beta-Hydroxy-beta-methylbutyric acid

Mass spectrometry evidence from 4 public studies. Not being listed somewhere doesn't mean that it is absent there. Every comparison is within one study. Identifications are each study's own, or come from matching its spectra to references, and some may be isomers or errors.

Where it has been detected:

• larva (Danio rerio): 1 study
• fibroblasts (Homo sapiens): 1 study
• skeletal muscle (Mus musculus): 1 study
• soft tissue sarcoma (Mus musculus): 1 study
• liver (Mus musculus): 1 study

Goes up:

• CID661578 (10 µM, 24 h) vs DMSO, in whole 5 dpf zebrafish larvae (pools of 10): 3.4× (n=6)